MBP Myelin basic protein in Homo sapiens (entries 1 to 166 of 332)

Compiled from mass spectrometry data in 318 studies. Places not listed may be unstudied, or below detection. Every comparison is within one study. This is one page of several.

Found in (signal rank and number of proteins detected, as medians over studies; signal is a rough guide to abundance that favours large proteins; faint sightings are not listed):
• parietal cortex: rank 1 of 3700 (1 study)
• sensorimotor cortex: rank 1 of 3200 (1 study)
• motor cortex: rank 1 of 3000 (1 study)
• brain parenchyma: rank 1 of 570 (1 study)
• brainstem: rank 3 of 4000 (1 study)
• cerebellar cortex: rank 2 of 1500 (1 study)
• substantia nigra: rank 4 of 3200 (4 studies, 2 to 7)
• occipital cortex: rank 4 of 3800 (1 study)
• middle temporal gyrus: rank 4 of 3200 (1 study)
• hippocampus: rank 5 of 4100 (4 studies, 2 to 2600)
• medulla oblongata: rank 5 of 2900 (1 study)
• white matter: rank 4 of 2000 (6 studies, 1 to 33)
• brain: rank 8 of 3200 (8 studies, middle half 4 to 22)
• cerebral cortex: rank 11 of 5500 (5 studies, 1 to 46)
• frontal cortex: rank 10 of 3500 (6 studies, 2 to 140)
• brain capillary: rank 4 of 390 (1 study)
• temporal lobe: rank 13 of 3800 (1 study)
• trigeminal ganglion: rank 12 of 2300 (1 study)
• premotor cortex: rank 28 of 3700 (1 study)
• glioblastoma tumor: rank 26 of 3100 (1 study)
• glioblastoma: rank 25 of 2300 (3 studies, 1 to 30)
• sural nerve: rank 17 of 920 (1 study)
• cerebellum: rank 37 of 3700 (5 studies, 19 to 41)
• olfactory bulb: rank 38 of 3000 (2 studies, 17 to 58)
• Purkinje cells: rank 43 of 3400 (1 study)
• dorsolateral prefrontal cortex: rank 40 of 2800 (1 study)
• peripheral nerve: rank 19 of 450 (1 study)
• temporal cortex: rank 62 of 4800 (2 studies, 38 to 87)
• amygdala: rank 39 of 1700 (1 study)
• dentate gyrus: rank 66 of 4900 (1 study)
• prefrontal cortex: rank 39 of 1600 (3 studies, 7 to 98)
• cerebral arteries: rank 20 of 430 (1 study)
• high-grade glioma: rank 61 of 3500 (2 studies, 23 to 99)
• temporal artery: rank 330 of 4200 (1 study)
• midbrain organoids: rank 600 of 6300 (1 study)
• anterior lens capsule: rank 780 of 5500 (1 study)
• Merkel cell carcinoma xenograft tumor (Homo sapiens with Mus musculus): rank 1300 of 11000 (1 study)
• meninges: rank 660 of 2800 (2 studies, 140 to 1200)
• teratoma: rank 780 of 3400 (1 study)
• stem cell-derived cerebral organoids: rank 1100 of 5600 (1 study)
• skull: rank 1300 of 5100 (1 study)
• skeletal muscle: rank 960 of 3000 (3 studies, 770 to 2100)
• CHME3 cells: rank 1100 of 3800 (1 study)
• occipital artery: rank 1200 of 4200 (1 study)
• KBM-7 cells: rank 1700 of 7500 (1 study)
• induced hepatocytes: rank 1500 of 5900 (1 study)
• bone marrow stromal stem cells: rank 1300 of 3700 (1 study)
• metastatic pancreatic ductal adenocarcinoma tumor: rank 1800 of 7000 (1 study)
• intestine: rank 1000 of 2200 (1 study)
• stem cell-derived islets: rank 1500 of 4700 (1 study)
• JJN-3 cells: rank 2100 of 8400 (1 study)
• bronchoalveolar lavage fluid: rank 1000 of 2000 (1 study)
• platelets: rank 1400 of 3500 (4 studies, 1100 to 1500)
• HSB-2 cells: rank 1400 of 3300 (1 study)
• breast: rank 2100 of 7300 (1 study)
• THP-1 macrophages: rank 1700 of 4800 (6 studies, 190 to 2700)
• Calu-3 cells: rank 2200 of 7400 (2 studies, 2100 to 2300)
• pancreatic islets: rank 2200 of 6900 (1 study)
• head and neck squamous cell carcinoma tumor: rank 2500 of 9200 (1 study)
• oral squamous cell carcinoma: rank 1900 of 4600 (1 study)
• SEM cells: rank 2500 of 8100 (1 study)
• EBC-1 cells: rank 2000 of 5000 (2 studies, 1400 to 2700)
• medulloblastoma: rank 2600 of 8200 (1 study)
• aortic smooth muscle cells: rank 2100 of 5300 (1 study)
• medulloblastoma tumor: rank 2700 of 8300 (1 study)
• memory T cells: rank 2200 of 5500 (1 study)
• CD8+ CAR-T cells: rank 2400 of 6400 (1 study)
• melanoma tumor: rank 1600 of 2700 (1 study)
• Calu-3 cells (Homo sapiens with Severe acute respiratory syndrome coronavirus 2): rank 2600 of 7400 (3 studies, 2300 to 3900)
• umbilical cord blood: rank 1400 of 2200 (1 study)
• skin: rank 1800 of 3400 (3 studies, 220 to 3200)
• neutrophils: rank 1700 of 2900 (2 studies, 1200 to 2200)
• OMM2.3 cells: rank 1800 of 3300 (1 study)
• intermediate monocytes: rank 2000 of 4100 (1 study)
• colorectal adenoma: rank 2500 of 6300 (2 studies, 790 to 4300)
• frontal lobe: rank 1800 of 2900 (1 study)
• SK-MEL-239 cells: rank 2200 of 4700 (1 study)
• MDA-MB-231 cells: rank 2700 of 6500 (12 studies, middle half 2000 to 3400)
• left ventricle: rank 2700 of 6700 (2 studies, 1400 to 4000)
• melanoma: rank 2600 of 6100 (2 studies, 1800 to 3300)
• OPM-2 cells: rank 3000 of 8100 (1 study)
• THP-1 cells (Homo sapiens with Mycobacterium marinum): rank 1900 of 3100 (1 study)
• blood neutrophils: rank 2200 of 4000 (4 studies, 1900 to 2800)
• LP-1 cells: rank 3100 of 8100 (1 study)
• microglia: rank 2900 of 7200 (1 study)
• epidermis of skin equivalent: rank 2100 of 3700 (1 study)
• MEG-01 cells: rank 3000 of 7300 (2 studies)
• THP-1 cells: rank 2900 of 6200 (4 studies, 1100 to 4500)
• N/TERT-1 keratinocytes: rank 3100 of 6900 (1 study)
• mammary xenograft tumor (Homo sapiens with Mus musculus): rank 3400 of 8100 (1 study)
• pancreatic cancer cell lines: rank 2200 of 3500 (1 study)
• bronchial epithelial cells: rank 2800 of 5500 (1 study)
• soleus muscle: rank 2900 of 5800 (1 study)
• cultured breast cell line: rank 3200 of 6900 (1 study)
• Panc-1 cells: rank 3200 of 6600 (5 studies, 1300 to 3700)
• iPSC-derived macrophages: rank 3300 of 7200 (2 studies, 2300 to 4300)
• monocyte-derived macrophages: rank 3000 of 5700 (6 studies, 910 to 3200)
• bronchial epithelial cells (Homo sapiens with Severe acute respiratory syndrome-related coronavirus): rank 2900 of 5400 (1 study)
• colon goblet cells: rank 3300 of 6800 (1 study)
• HaCaT cells: rank 3400 of 7100 (4 studies, 2300 to 3900)
• bronchial epithelial cells (Homo sapiens with Severe acute respiratory syndrome coronavirus 2): rank 2900 of 5400 (1 study)
• HL-60 cells: rank 3000 of 5600 (2 studies, 2600 to 3400)
• keratinocytes: rank 2600 of 4100 (2 studies)
• entorhinal cortex: rank 2800 of 4800 (1 study)
• naive T cells: rank 3000 of 5400 (1 study)
• SNU-C5 cells (Homo sapiens with Escherichia coli): rank 4000 of 9100 (1 study)
• SNU-C5 cells: rank 3700 of 8000 (1 study)
• peripheral blood mononuclear cells: rank 3300 of 6300 (3 studies, 3000 to 3300)
• CD4+ CAR-T cells: rank 3000 of 5100 (1 study)
• CD4+ T cells: rank 3700 of 7700 (2 studies, 3200 to 4300)
• luminal progenitor cells: rank 3200 of 5800 (1 study)
• perirhinal cortex: rank 3000 of 4900 (1 study)
• colon organoids: rank 3700 of 7500 (1 study)
• renal proximal tubular epithelial cells: rank 3400 of 6400 (1 study)
• HaCaT cells (Homo sapiens with Human alphaherpesvirus 1): rank 3300 of 5800 (1 study)
• OCI-AML2 cells: rank 2900 of 4400 (1 study)
• nasal epithelium ALI culture (Homo sapiens with Severe acute respiratory syndrome coronavirus 2): rank 2900 of 4300 (1 study)
• renal proximal tubular epithelial cells (Homo sapiens with BK polyomavirus): rank 3500 of 6400 (1 study)
• retinal pigment epithelium: rank 3700 of 7100 (1 study)
• low-grade serous ovarian carcinoma cell lines: rank 3300 of 5500 (1 study)
• PC-3 cells: rank 4100 of 8300 (2 studies, 2200 to 6000)
• nasal epithelium ALI culture: rank 3000 of 4300 (1 study)
• skull bone marrow: rank 3000 of 4300 (1 study)
• prostate cancer cells: rank 4500 of 9600 (1 study)
• MV4-11 cells: rank 3800 of 6700 (3 studies, 2000 to 5400)
• PSN1 cells: rank 4400 of 8900 (1 study)
• CA1 region of hippocampus: rank 3400 of 5300 (1 study)
• AML cells: rank 3800 of 6600 (1 study)
• ARPE-19 cells: rank 4300 of 8300 (1 study)
• pancreatic neuroendocrine neoplasm: rank 4000 of 7000 (1 study)
• pancreatic cancer cells: rank 3800 of 6300 (1 study)
• U1 cells (Homo sapiens with Human immunodeficiency virus 1): rank 3800 of 6400 (1 study)
• right atrium: rank 3500 of 5300 (1 study)
• Jurkat cells: rank 4200 of 7800 (2 studies, 3300 to 5000)
• HPAC cells: rank 3800 of 6100 (1 study)
• A549-ACE2 cells (Homo sapiens with Severe acute respiratory syndrome coronavirus 2): rank 3700 of 5700 (1 study)
• MIA PaCa-2 cells: rank 3900 of 6500 (4 studies, 2400 to 5300)
• 22Rv1 cells: rank 4200 of 7300 (1 study)
• SK-MEL-28 cells: rank 5100 of 11000 (1 study)
• VCaP cells: rank 4200 of 7100 (1 study)
• A549-ACE2 cells (Homo sapiens with Severe acute respiratory syndrome-related coronavirus): rank 3700 of 5700 (1 study)
• U937 cells: rank 3800 of 5800 (3 studies, 3200 to 4000)
• AML blasts: rank 3500 of 5000 (1 study)
• colorectal tumor: rank 5000 of 10000 (1 study)
• left atrium: rank 3700 of 5300 (1 study)
• A431 cells: rank 4600 of 8000 (2 studies, 3500 to 5600)
• Panc 10.05 cells: rank 3800 of 5500 (1 study)
• LNCaP AI cells: rank 4200 of 6700 (1 study)
• HCT116 cells: rank 4500 of 7600 (8 studies, middle half 3900 to 5100)
• A549-ACE2 cells: rank 3900 of 5700 (1 study)
• A549 cells: rank 4600 of 7900 (9 studies, middle half 3600 to 5500)
• HCCLM3 cells: rank 4000 of 5800 (1 study)
• MOLM-13 cells: rank 4600 of 7600 (2 studies, 4000 to 5100)
• mesenchymal stem cells: rank 4200 of 6300 (1 study)
• SU.86.86 cells: rank 4700 of 7900 (1 study)
• KG-1a cells: rank 4100 of 6000 (1 study)
• skin tumor: rank 4300 of 6500 (1 study)
• Caco-2 cells (Homo sapiens with Severe acute respiratory syndrome coronavirus 2): rank 4600 of 7400 (1 study)
• NB4 cells: rank 4100 of 6000 (1 study)
• exocrine pancreas: rank 4400 of 6700 (1 study)
• ovarian tumor: rank 4600 of 7300 (3 studies, 4200 to 5000)
• HEK293 cells: rank 4700 of 7500 (2 studies, 4400 to 5100)
• CD34+ hematopoietic stem/progenitor cells: rank 4600 of 7000 (1 study)
• MCF10A cells: rank 4700 of 7400 (3 studies, 3700 to 4900)
• T-ALL cells: rank 4800 of 7500 (1 study)
• Caco-2 cells: rank 4800 of 7400 (1 study)